LOC100817799 Cytochrome c domain-containing protein, Glycine max [C6TJ91]

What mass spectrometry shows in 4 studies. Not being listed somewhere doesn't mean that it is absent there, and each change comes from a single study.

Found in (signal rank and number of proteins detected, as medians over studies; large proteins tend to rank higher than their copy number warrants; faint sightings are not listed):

- seed | #270 of 3500 (1 study)
- leaf | #800 of 4500 (2 studies, 700 to 900)
- root | #3700 of 5500 (1 study)